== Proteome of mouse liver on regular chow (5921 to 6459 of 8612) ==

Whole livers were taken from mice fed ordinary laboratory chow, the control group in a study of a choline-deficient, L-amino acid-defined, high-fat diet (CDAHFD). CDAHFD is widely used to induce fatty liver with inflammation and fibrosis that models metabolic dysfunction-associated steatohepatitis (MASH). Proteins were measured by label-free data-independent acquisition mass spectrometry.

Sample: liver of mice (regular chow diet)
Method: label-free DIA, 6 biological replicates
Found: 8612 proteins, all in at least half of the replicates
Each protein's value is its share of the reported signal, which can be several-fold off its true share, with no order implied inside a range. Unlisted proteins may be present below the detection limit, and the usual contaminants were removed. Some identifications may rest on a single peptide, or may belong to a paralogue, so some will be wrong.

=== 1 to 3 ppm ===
gene,protein_name
Aagab,Alpha- and gamma-adaptin-binding protein p34
Abca2,ATP-binding cassette sub-family A member 2
Abcb1a,ATP-dependent translocase ABCB1
Abhd17b,Alpha/beta hydrolase domain-containing protein 17B
Abhd18,Protein ABHD18
Abhd2,Monoacylglycerol lipase ABHD2
Ace,Angiotensin-converting enzyme
Acnat2,Acyl-coenzyme A amino acid N-acyltransferase 2
Actr8,Actin-related protein 8
Adar,Double-stranded RNA-specific adenosine deaminase
Adat3,Probable inactive tRNA-specific adenosine deaminase-like protein 3
Adipoq,Adiponectin
Adprm,Manganese-dependent ADP-ribose/CDP-alcohol diphosphatase
Ago3,Protein argonaute-3
Ahr,Aryl hydrocarbon receptor
Ak6,Adenylate kinase isoenzyme 6
Akap8l,A-kinase anchor protein 8-like
Aktip,AKT-interacting protein
Alg6,"Dolichyl pyrophosphate Man9GlcNAc2 alpha-1,3-glucosyltransferase"
Ammecr1l,AMMECR1-like protein
Anapc5,Anaphase-promoting complex subunit 5
Anapc7,Anaphase-promoting complex subunit 7
Angel2,Protein angel homolog 2
Ankib1,Ankyrin repeat and IBR domain-containing protein 1
Ankrd13a,Ankyrin repeat domain-containing protein 13A
Ankrd27,Ankyrin repeat domain-containing protein 27
Ankrd52,Serine/threonine-protein phosphatase 6 regulatory ankyrin repeat subunit C
Anks4b,Ankyrin repeat and SAM domain-containing protein 4B
Ano6,Anoctamin-6
Antxr2,Anthrax toxin receptor 2
Anxa13,Annexin A13
Ap1g2,AP-1 complex subunit gamma-like 2
Arap3,"Arf-GAP with Rho-GAP domain, ANK repeat and PH domain-containing protein 3"
Arhgap32,Rho GTPase-activating protein 32
Arhgap6,Rho GTPase-activating protein 6
Arhgef15,Rho guanine nucleotide exchange factor 15
Arhgef2,Rho guanine nucleotide exchange factor 2
Arhgef6,Rho guanine nucleotide exchange factor 6
Arid5b,AT-rich interactive domain-containing protein 5B
Arl8a,ADP-ribosylation factor-like protein 8A
Armcx3,Armadillo repeat-containing X-linked protein 3
Art3,Ecto-ADP-ribosyltransferase 3
Atad2,ATPase family AAA domain-containing protein 2
Atg13,Autophagy-related protein 13
Atm,Serine-protein kinase ATM
Atp13a3,Polyamine-transporting ATPase 13A3
Atp6ap2,Renin receptor
Atp7a,Copper-transporting ATPase 1
Atpsckmt,ATP synthase subunit C lysine N-methyltransferase
Atraid,All-trans retinoic acid-induced differentiation factor
Avpr1a,Vasopressin V1a receptor
B3galt6,"Beta-1,3-galactosyltransferase 6"
Bag2,BAG family molecular chaperone regulator 2
Bco1,"Beta,beta-carotene 15,15'-dioxygenase"
Bet1l,BET1-like protein
Birc2,Baculoviral IAP repeat-containing protein 2
Bloc1s6,Biogenesis of lysosome-related organelles complex 1 subunit 6
Bltp2,Bridge-like lipid transfer protein family member 2
Blzf1,Golgin-45
Bmal1,Basic helix-loop-helix ARNT-like protein 1
Bmp1,Bone morphogenetic protein 1
Bms1,"BMS1 homolog, ribosome assembly protein (Yeast)"
Borcs8,BLOC-1-related complex subunit 8
Brd8,Bromodomain-containing protein 8
Bud13,BUD13 homolog
Bud23,18S rRNA (guanine-N(7))-methyltransferase
C2cd5,C2 domain-containing protein 5
Cacna2d1,Voltage-dependent calcium channel subunit alpha-2/delta-1
Camsap2,Calmodulin-regulated spectrin-associated protein 2
Carmil1,F-actin-uncapping protein LRRC16A
Casc3,Protein CASC3
Cav2,Caveolin-2
Cblb,E3 ubiquitin-protein ligase CBL-B
Cbll1,E3 ubiquitin-protein ligase Hakai
Ccdc134,Coiled-coil domain-containing protein 134
Ccdc186,Coiled-coil domain-containing protein 186
Ccdc97,Coiled-coil domain-containing protein 97
Ccm2,Cerebral cavernous malformations protein 2 homolog
Cd63,CD63 antigen
Cdc42bpa,Serine/threonine-protein kinase MRCK alpha
Cdh13,Cadherin-13
Cdhr5,Cadherin-related family member 5
Cdk17,Cyclin-dependent kinase 17
Cdk2ap1,Cyclin-dependent kinase 2-associated protein 1
Celf2,CUGBP Elav-like family member 2
Ces1h,Carboxylic ester hydrolase
Cetn3,Centrin-3
Champ1,Chromosome alignment-maintaining phosphoprotein 1
Chd2,Chromodomain-helicase-DNA-binding protein 2
Chia,Acidic mammalian chitinase
Cib1,Calcium and integrin-binding protein 1
Cic,Protein capicua homolog
Clk3,Dual specificity protein kinase CLK3
Cmss1,Protein CMSS1
Cmtm4,CKLF-like MARVEL transmembrane domain-containing protein 4
Cnot4,CCR4-NOT transcription complex subunit 4
Cnst,Consortin
Col5a1,Collagen alpha-1(V) chain
Creb3l3,Cyclic AMP-responsive element-binding protein 3-like protein 3
Crip1,Cysteine-rich protein 1
Crls1,Cardiolipin synthase (CMP-forming)
Crybg1,Crystallin beta-gamma domain containing 1
Ctbp2,C-terminal-binding protein 2
Ctc1,CST complex subunit CTC1
Cutal,CutA divalent cation tolerance homolog-like
Cyld,Ubiquitin carboxyl-terminal hydrolase CYLD
Cyp26a1,Cytochrome P450 26A1
Cyp2b9,Cytochrome P450 2B9
Cyp2c38,Cytochrome P450 2C38
Cyp2d40,"Cytochrome P450, family 2, subfamily d, polypeptide 40"
Cyp2j9,Cytochrome P450 CYP2J9
Dapk3,Death-associated protein kinase 3
Daxx,Death domain-associated protein 6
Dcaf13,DDB1- and CUL4-associated factor 13
Dcun1d3,DCN1-like protein 3
Ddhd1,Phospholipase DDHD1
Ddx31,ATP-dependent DNA helicase DDX31
Dennd2b,DENN domain-containing protein 2B
Dennd4a,DENN/MADD domain containing 4A
Desi1,Desumoylating isopeptidase 1
Dgkq,Diacylglycerol kinase theta
Dhx35,RNA helicase
Dhx57,Putative ATP-dependent RNA helicase DHX57
Dmap1,DNA methyltransferase 1-associated protein 1
Dnajb14,DnaJ homolog subfamily B member 14
Dnajc24,DnaJ homolog subfamily C member 24
Dnajc28,DnaJ homolog subfamily C member 28
Dnmbp,Dynamin-binding protein
Dnmt1,DNA (cytosine-5)-methyltransferase 1
Dock10,Dedicator of cytokinesis protein 10
Dok2,Docking protein 2
Dph1,2-(3-amino-3-carboxypropyl)histidine synthase subunit 1
Dram2,DNA damage-regulated autophagy modulator protein 2
Dstyk,Dual serine/threonine and tyrosine protein kinase
Dusp22,Dual specificity protein phosphatase 22
Ecscr,Endothelial cell-specific chemotaxis regulator
Edem1,ER degradation-enhancing alpha-mannosidase-like protein 1
Ehmt2,Histone-lysine N-methyltransferase EHMT2
Eif1ad,Probable RNA-binding protein EIF1AD
Elovl1,Very long chain fatty acid elongase 1
Elp5,Elongator complex protein 5
Endod1,Endonuclease domain-containing 1 protein
Eno3,Beta-enolase
Enpp6,Glycerophosphocholine cholinephosphodiesterase ENPP6
Entpd2,Ectonucleoside triphosphate diphosphohydrolase 2
Entpd4,Ectonucleoside triphosphate diphosphohydrolase 4
Epha2,Ephrin type-A receptor 2
Erf,ETS domain-containing transcription factor ERF
Ern1,Serine/threonine-protein kinase/endoribonuclease IRE1
Esf1,ESF1 homolog
Evl,Ena/VASP-like protein
Exd2,Exonuclease 3'-5' domain-containing protein 2
Exosc7,Exosome complex exonuclease RRP42
Ext2,Exostosin-2
F830016B08Rik,Interferon-gamma-inducible GTPase Ifgga4 protein
Fam120b,Constitutive coactivator of peroxisome proliferator-activated receptor gamma
Fam20c,Extracellular serine/threonine protein kinase FAM20C
Fam234b,Protein FAM234B
Fat2,Protocadherin Fat 2
Fbxl18,F-box and leucine-rich repeat protein 18
Fbxo7,F-box only protein 7
Fbxw11,F-box/WD repeat-containing protein 11
Fcgr1,High affinity immunoglobulin gamma Fc receptor I
Fcgr4,Low affinity immunoglobulin gamma Fc region receptor III-A
Fer,Tyrosine-protein kinase Fer
Fgd6,"FYVE, RhoGEF and PH domain-containing protein 6"
Fgfr2,Fibroblast growth factor receptor 2
Fgfr4,Fibroblast growth factor receptor 4
Fhl3,Four and a half LIM domains protein 3
Fkbp10,Peptidyl-prolyl cis-trans isomerase FKBP10
Flnc,Filamin-C
Flt4,Vascular endothelial growth factor receptor 3
Fmc1,Protein FMC1 homolog
Fmnl1,Formin-like protein 1
Fnip1,Folliculin-interacting protein 1
Fntb,Protein farnesyltransferase subunit beta
Fra10ac1,Protein FRA10AC1 homolog
Frs2,Fibroblast growth factor receptor substrate 2
Fut11,GDP-fucose protein O-fucosyltransferase 4
Fyb1,FYN-binding protein 1
Fzd7,Frizzled-7
Gcfc2,Intron Large complex component GCFC2
Gemin2,Gem-associated protein 2
Gfap,Glial fibrillary acidic protein
Ggt6,Glutathione hydrolase 6
Gimap9,GTPase IMAP family member 9
Git1,ARF GTPase-activating protein GIT1
Gle1,mRNA export factor GLE1
Gm50478,"Predicted gene, 50478"
Gmpr,GMP reductase 1
Gnl2,Nucleolar GTP-binding protein 2
Gnl3l,Guanine nucleotide-binding protein-like 3-like protein
Golm1,Golgi membrane protein 1
Gpat3,Glycerol-3-phosphate acyltransferase 3
Gpatch11,G patch domain-containing protein 11
Gpn2,GPN-loop GTPase 2
Gpn3,GPN-loop GTPase 3
Gpsm3,G-protein-signaling modulator 3
Gtf2e2,General transcription factor IIE subunit 2
Gtf2h2,General transcription factor IIH subunit 2
Gtpbp3,"5-taurinomethyluridine-[tRNA] synthase subunit GTPB3, mitochondrial"
Gxylt1,Glucoside xylosyltransferase 1
H2-Aa,"H-2 class II histocompatibility antigen, A-K alpha chain"
H2-Ab1,"H-2 class II histocompatibility antigen, A-D beta chain"
H2-Eb1,"H-2 class II histocompatibility antigen, E-B beta chain"
Hat1,Histone acetyltransferase type B catalytic subunit
Hdac11,Histone deacetylase 11
Herc6,E3 ISG15--protein ligase Herc6
Hltf,Helicase-like transcription factor
Hmg20a,High mobility group protein 20A
Hps3,BLOC-2 complex member HPS3
Hps5,BLOC-2 complex member HPS5
Hs6st1,Heparan-sulfate 6-O-sulfotransferase 1
Ifi205a,Interferon-activable protein 205-A
Ifit2,Interferon-induced protein with tetratricopeptide repeats 2
Ifitm3,Interferon-induced transmembrane protein 3
Ift20,Intraflagellar transport protein 20 homolog
Igf2bp2,Insulin-like growth factor 2 mRNA-binding protein 2
Ighv1-47,Immunoglobulin heavy variable 1-47
Ighv4-1,Immunoglobulin heavy variable 4-1
Ighv6-3,Immunoglobulin heavy variable 6-3
Ighv6-6,Immunoglobulin heavy variable 6-6
Igkv1-135,Immunoglobulin kappa variable 1-135
Igkv12-44,Immunoglobulin kappa variable 12-44
Igkv3-7,Immunoglobulin kappa variable 3-7
Igkv6-13,Immunoglobulin kappa variable 6-13
Il13ra1,Interleukin-13 receptor subunit alpha-1
Impact,Protein IMPACT
Inpp5k,Inositol polyphosphate 5-phosphatase K
Insc,Protein inscuteable homolog
Ints2,Integrator complex subunit 2
Irak1,Interleukin-1 receptor-associated kinase 1
Irf2bp1,Interferon regulatory factor 2-binding protein 1
Irf2bp2,Interferon regulatory factor 2-binding protein 2
Isg20l2,Interferon-stimulated 20 kDa exonuclease-like 2
Itih5,Inter-alpha-trypsin inhibitor heavy chain H5
Itpkb,Kinase
Jmjd7,Bifunctional peptidase and (3S)-lysyl hydroxylase Jmjd7
Kctd12b,Potassium channel tetramerisation domain containing 12b
Kdm1b,Lysine-specific histone demethylase 1B
Kdm3b,Lysine-specific demethylase 3B
Khnyn,Protein KHNYN
Kiaa0319l,Dyslexia-associated protein KIAA0319-like protein
Kif3a,Kinesin-like protein KIF3A
Kifap3,Kinesin-associated protein 3
Klhl22,Kelch-like protein 22
Klhl42,Kelch-like protein 42
Knop1,Lysine-rich nucleolar protein 1
Lcp2,Lymphocyte cytosolic protein 2
Lgr4,Leucine-rich repeat-containing G-protein coupled receptor 4
Lipo3,Lipase
Lipt2,"Octanoyl-[acyl-carrier-protein]:protein N-octanoyltransferase LIPT2, mitochondrial"
Llph,Protein LLP homolog
Loxl1,Lysyl oxidase homolog 1
Lpcat1,Lysophosphatidylcholine acyltransferase 1
Lrch3,DISP complex protein LRCH3
Lrp6,Low-density lipoprotein receptor-related protein 6
Lysmd1,LysM and putative peptidoglycan-binding domain-containing protein 1
Mafg,Transcription factor MafG
Malsu1,Mitochondrial assembly of ribosomal large subunit protein 1
Man2a2,Alpha-mannosidase 2x
Map2k7,Dual specificity mitogen-activated protein kinase kinase 7
Map3k2,Mitogen-activated protein kinase kinase kinase 2
Map3k7,Mitogen-activated protein kinase kinase kinase 7
Map4k3,Mitogen-activated protein kinase kinase kinase kinase 3
Mapda,N6-Methyl-AMP deaminase
Mars2,"Methionine--tRNA ligase, mitochondrial"
Mcm2,DNA replication licensing factor MCM2
Mcm3ap,Germinal-center associated nuclear protein
Mcm6,DNA replication licensing factor MCM6
Mcm7,DNA replication licensing factor MCM7
Med10,Mediator of RNA polymerase II transcription subunit 10
Med14,Mediator of RNA polymerase II transcription subunit 14
Med15,Mediator of RNA polymerase II transcription subunit 15
Med16,Mediator of RNA polymerase II transcription subunit 16
Med17,Mediator of RNA polymerase II transcription subunit 17
Med23,Mediator of RNA polymerase II transcription subunit 23
Med24,Mediator of RNA polymerase II transcription subunit 24
Med30,Mediator of RNA polymerase II transcription subunit 30
Mettl22,Methyltransferase-like protein 22
Mettl5,rRNA N(6)-adenosine-methyltransferase METTL5
Mfsd10,Major facilitator superfamily domain-containing protein 10
Mical2,[F-actin]-monooxygenase MICAL2
Mmp19,Matrix metalloproteinase-19
Mon1b,Vacuolar fusion protein MON1 homolog B
Mpzl2,Myelin protein zero-like protein 2
Mrm2,"rRNA methyltransferase 2, mitochondrial"
Mterf2,"Transcription termination factor 2, mitochondrial"
Mtmr3,"Phosphatidylinositol-3,5-bisphosphate 3-phosphatase MTMR3"
Mtrfr,Mitochondrial translation release factor in rescue
Mycbp2,E3 ubiquitin-protein ligase MYCBP2
Myo1f,Unconventional myosin-If
Mzt2,Mitotic-spindle organizing protein 2
Naa80,N-alpha-acetyltransferase 80
Narf,Nuclear prelamin A recognition factor
Nav2,Neuron navigator 2
Nbeal1,Neurobeachin like 1
Nbeal2,Neurobeachin-like protein 2
Nbn,Nibrin
Nckap1l,Nck-associated protein 1-like
Ncor2,Nuclear receptor corepressor 2
Ndel1,Nuclear distribution protein nudE-like 1
Necab1,N-terminal EF-hand calcium-binding protein 1
Nelfe,Negative elongation factor E
Neu3,Sialidase-3
Nf1,Neurofibromin
Nf2,Merlin
Nfatc1,"Nuclear factor of activated T-cells, cytoplasmic 1"
Nfkb2,Nuclear factor NF-kappa-B p100 subunit
Nfx1,Transcriptional repressor NF-X1
Ngp,Neutrophilic granule protein
Nhsl1,NHS-like protein 1
Nle1,Notchless protein homolog 1
Nlrp6,"NACHT, LRR and PYD domains-containing protein 6"
Nol10,Nucleolar protein 10
Nol6,Nucleolar protein 6
Nol7,U3 small nucleolar RNA-associated protein NOL7
Nop53,Ribosome biogenesis protein NOP53
Nos1ap,Carboxyl-terminal PDZ ligand of neuronal nitric oxide synthase protein
Notch1,Neurogenic locus notch homolog protein 1
Npr2,Atrial natriuretic peptide receptor 2
Nr2f6,Nuclear receptor subfamily 2 group F member 6
Nrf1,Nuclear respiratory factor 1
Nsmce2,E3 SUMO-protein ligase NSE2
Nsun5,28S rRNA (cytosine-C(5))-methyltransferase
Nt5c3b,7-methylguanosine phosphate-specific 5'-nucleotidase
Nthl1,Endonuclease III-like protein 1
Ntmt1,N-terminal Xaa-Pro-Lys N-methyltransferase 1
Oaf,Out at first protein homolog
Ocrl,Inositol polyphosphate 5-phosphatase OCRL
Ogfod2,2-oxoglutarate and iron-dependent oxygenase domain-containing protein 2
Oma1,"Metalloendopeptidase OMA1, mitochondrial"
Orm2,Alpha-1-acid glycoprotein 2
Ostm1,Osteopetrosis-associated transmembrane protein 1
Otud7b,OTU domain-containing protein 7B
P10404,MLV-related proviral Env polyprotein
P18528,Ig heavy chain V region 6.96
P4ha2,Prolyl 4-hydroxylase subunit alpha-2
Pag1,Phosphoprotein associated with glycosphingolipid-enriched microdomains 1
Pan2,PAN2-PAN3 deadenylation complex catalytic subunit Pan2
Parp16,Protein mono-ADP-ribosyltransferase PARP16
Pcm1,Pericentriolar material 1 protein
Pde4c,"3',5'-cyclic-AMP phosphodiesterase 4C"
Pdss1,All trans-polyprenyl-diphosphate synthase PDSS1
Pgpep1,Pyroglutamyl-peptidase 1
Phc2,Polyhomeotic-like protein 2
Phc3,Polyhomeotic-like protein 3
Phf8,Histone lysine demethylase PHF8
Pigg,GPI ethanolamine phosphate transferase 2
Pitpnm2,Membrane-associated phosphatidylinositol transfer protein 2
Pja1,E3 ubiquitin-protein ligase Praja-1
Pla2g4a,Cytosolic phospholipase A2
Pla2g7,Platelet-activating factor acetylhydrolase
Plaat3,Phospholipase A and acyltransferase 3
Plcb4,"1-phosphatidylinositol 4,5-bisphosphate phosphodiesterase"
Plcg2,"1-phosphatidylinositol 4,5-bisphosphate phosphodiesterase gamma-2"
Plcxd2,PI-PLC X domain-containing protein 2
Pld1,Phospholipase D1
Plekha2,Pleckstrin homology domain-containing family A member 2
Plekhg3,Pleckstrin homology domain-containing family G member 3
Plekhm1,Pleckstrin homology domain-containing family M member 1
Pls1,Plastin-1
Plxna4,Plexin-A4
Pms1,"PMS1 homolog 1, mismatch repair system component"
Poglut2,Protein O-glucosyltransferase 2
Pold1,DNA polymerase delta catalytic subunit
Polr1b,DNA-directed RNA polymerase I subunit RPA2
Polr1g,DNA-directed RNA polymerase I subunit RPA34
Polr2i,DNA-directed RNA polymerase II subunit RPB9
Polr3e,DNA-directed RNA polymerase III subunit RPC5
Polr3f,DNA-directed RNA polymerase III subunit RPC6
Ppcdc,Phosphopantothenoylcysteine decarboxylase
Ppp4r4,Serine/threonine-protein phosphatase 4 regulatory subunit 4
Ppp6r2,Serine/threonine-protein phosphatase 6 regulatory subunit 2
Pqbp1,Polyglutamine-binding protein 1
Praf2,PRA1 family protein 2
Prkab2,5'-AMP-activated protein kinase subunit beta-2
Prkci,Protein kinase C iota type
Prkcz,Protein kinase C zeta type
Prkdc,DNA-dependent protein kinase catalytic subunit
Prkg1,cGMP-dependent protein kinase 1
Prmt7,Protein arginine N-methyltransferase 7
Prmt9,Protein arginine N-methyltransferase 9
Proser2,Proline and serine-rich protein 2
Prpf38b,Pre-mRNA-splicing factor 38B
Prxl2c,Peroxiredoxin-like 2C
Ptpn21,Tyrosine-protein phosphatase non-receptor type 21
Ptprb,Receptor-type tyrosine-protein phosphatase beta
Ptrhd1,Putative peptidyl-tRNA hydrolase PTRHD1
Pus7l,Pseudouridylate synthase PUS7L
Pycr2,Pyrroline-5-carboxylate reductase 2
Q3TQI7,Splicing factor C9orf78 homolog
Qsox2,Sulfhydryl oxidase 2
Qtrt2,Queuine tRNA-ribosyltransferase accessory subunit 2
R3hcc1l,Coiled-coil domain-containing protein R3HCC1L
R3hdm2,R3H domain-containing protein 2
Rab11fip1,Rab11 family-interacting protein 1
Rasgrp2,RAS guanyl-releasing protein 2
Rassf6,Ras association domain-containing protein 6
Rassf8,Ras association domain-containing protein 8
Rb1cc1,RB1-inducible coiled-coil protein 1
Rbm34,RNA-binding protein 34
Rc3h1,Roquin-1
Rchy1,RING finger and CHY zinc finger domain-containing protein 1
Rfc1,Replication factor C subunit 1
Rfx1,MHC class II regulatory factor RFX1
Rhag,Ammonium transporter Rh type A
Rhbdd1,Rhomboid-related protein 4
Rhou,Rho-related GTP-binding protein RhoU
Riok1,Serine/threonine-protein kinase RIO1
Ripk3,Receptor-interacting serine/threonine-protein kinase 3
Ripor1,Rho family-interacting cell polarization regulator 1
Rnaseh2c,Ribonuclease H2 subunit C
Rnf128,E3 ubiquitin-protein ligase RNF128
Rnf170,E3 ubiquitin-protein ligase RNF170
Rpap1,RNA polymerase II-associated protein 1
Rpp38,Ribonuclease P protein subunit p38
Rps6ka4,Ribosomal protein S6 kinase alpha-4
Rpusd3,Mitochondrial mRNA pseudouridine synthase Rpusd3
Rrp7a,Ribosomal RNA-processing protein 7 homolog A
Rrp8,Ribosomal RNA-processing protein 8
Rsf1,Remodeling and spacing factor 1
Rspry1,RING finger and SPRY domain-containing protein 1
Rufy2,RUN and FYVE domain-containing protein 2
Rxrb,Retinoic acid receptor RXR-beta
S100a4,Protein S100-A4
Samd9l,Sterile alpha motif domain-containing protein 9-like
Scarf2,Scavenger receptor class F member 2
Sdad1,Protein SDA1 homolog
Sde2,Splicing regulator SDE2
Sdhaf3,"Succinate dehydrogenase assembly factor 3, mitochondrial"
Sec61a2,Protein transport protein Sec61 subunit alpha isoform 2
Septin6,Septin-6
Setd6,N-lysine methyltransferase SETD6
Setd7,Histone-lysine N-methyltransferase SETD7
Setdb1,Histone-lysine N-methyltransferase SETDB1
Sirpa,Tyrosine-protein phosphatase non-receptor type substrate 1
Sirt1,NAD-dependent protein deacetylase sirtuin-1
Sirt7,NAD-dependent protein deacetylase sirtuin-7
Slc15a4,Solute carrier family 15 member 4
Slc23a2,Solute carrier family 23 member 2
Slc25a19,Mitochondrial thiamine pyrophosphate carrier
Slc25a40,Mitochondrial glutathione transporter SLC25A40
Slc3a1,Amino acid transporter heavy chain SLC3A1
Slc4a7,Sodium bicarbonate cotransporter 3
Slc6a6,Sodium- and chloride-dependent taurine transporter
Slc9a9,Sodium/hydrogen exchanger 9
Slu7,Pre-mRNA-splicing factor SLU7
Smarcal1,SWI/SNF-related matrix-associated actin-dependent regulator of chromatin subfamily A-like protein 1
Smarcc1,SWI/SNF complex subunit SMARCC1
Smc2,Structural maintenance of chromosomes protein 2
Smg1,Serine/threonine-protein kinase SMG1
Smg6,Telomerase-binding protein EST1A
Smg7,Nonsense-mediated mRNA decay factor SMG7
Smg8,Nonsense-mediated mRNA decay factor SMG8
Smug1,Single-strand selective monofunctional uracil DNA glycosylase
Smurf2,E3 ubiquitin-protein ligase SMURF2
Snx10,Sorting nexin-10
Snx11,Sorting nexin-11
Snx13,Sorting nexin-13
Snx21,Sorting nexin-21
Sp1,Transcription factor Sp1
Sparc,SPARC
Specc1l,Cytospin-A
Spns1,Protein spinster homolog 1
Srsf2,Serine/arginine-rich splicing factor 2
Ston1,Stonin-1
Sumf1,Formylglycine-generating enzyme
Suz12,Polycomb protein Suz12
Syk,Tyrosine-protein kinase SYK
Syt1,Synaptotagmin-1
Sytl4,Synaptotagmin-like protein 4
Taf1,Transcription initiation factor TFIID subunit 1
Taf5l,TAF5-like RNA polymerase II p300/CBP-associated factor-associated factor 65 kDa subunit 5L
Taf6,Transcription initiation factor TFIID subunit 6
Tarbp1,tRNA (guanosine(18)-2'-O)-methyltransferase TARBP1
Tax1bp3,Tax1-binding protein 3
Tbc1d1,TBC1 domain family member 1
Tbc1d10b,TBC1 domain family member 10B
Tbc1d23,TBC1 domain family member 23
Tbx3,T-box transcription factor TBX3
Tcn2,Transcobalamin-2
Tdg,G/T mismatch-specific thymine DNA glycosylase
Telo2,Telomere length regulation protein TEL2 homolog
Tesk2,Dual specificity testis-specific protein kinase 2
Tex261,Protein TEX261
Tfeb,Transcription factor EB
Thap11,THAP domain-containing protein 11
Timd2,T-cell immunoglobulin and mucin domain-containing protein 2
Tle4,Transducin-like enhancer protein 4
Tlr3,Toll-like receptor 3
Tm2d3,TM2 domain-containing protein 3
Tmem220,Transmembrane protein 220
Tmem87b,Transmembrane protein 87B
Tnfaip1,BTB/POZ domain-containing adapter for CUL3-mediated RhoA degradation protein 2
Tnfaip8l2,Tumor necrosis factor alpha-induced protein 8-like protein 2
Tob1,Protein Tob1
Tor3a,Torsin-3A
Tprg1l,Tumor protein p63-regulated gene 1-like protein
Treml1,Trem-like transcript 1 protein
Trit1,tRNA dimethylallyltransferase
Tsc22d2,TSC22 domain family protein 2
Tsr3,18S rRNA aminocarboxypropyltransferase
Ttc17,Tetratricopeptide repeat protein 17
Ttpal,Alpha-tocopherol transfer protein-like
Tuba8,Tubulin alpha-8 chain
Tut1,Speckle targeted PIP5K1A-regulated poly(A) polymerase
Uba52,Ubiquitin-ribosomal protein eL40 fusion protein
Ube3b,Ubiquitin-protein ligase E3B
Ubr7,Putative E3 ubiquitin-protein ligase UBR7
Urgcp,Up-regulator of cell proliferation
Usp2,Ubiquitin carboxyl-terminal hydrolase 2
Usp46,Ubiquitin carboxyl-terminal hydrolase 46
Uxs1,UDP-glucuronic acid decarboxylase 1
Vhl,von Hippel-Lindau disease tumor suppressor
Virma,Protein virilizer homolog
Vma12,Vacuolar ATPase assembly protein VMA12
Vps13b,Intermembrane lipid transfer protein VPS13B
Vps37b,Vacuolar protein sorting-associated protein 37B
Wac,WW domain-containing adapter protein with coiled-coil
Wdr59,GATOR2 complex protein WDR59
Wdr74,WD repeat-containing protein 74
Whamm,"WASP homolog-associated protein with actin, membranes and microtubules"
Wipf1,WAS/WASL-interacting protein family member 1
Wwc1,Protein KIBRA
Wwc2,Protein WWC2
Wwox,WW domain-containing oxidoreductase
Xpo6,Exportin-6
Xylt2,Xylosyltransferase 2
Ythdc1,YTH domain-containing protein 1
Zbtb44,Zinc finger and BTB domain-containing protein 44
Zc3h13,Zinc finger CCCH domain-containing protein 13
Zc3hc1,Zinc finger C3HC-type protein 1
Zcchc2,Zinc finger CCHC domain-containing protein 2
Zfx,Zinc finger X-chromosomal protein
Zmynd8,"Zinc finger, MYND-type containing 8"
Znf219,Zinc finger protein 219
Znf524,Zinc finger protein 524
Znf592,Zinc finger protein 592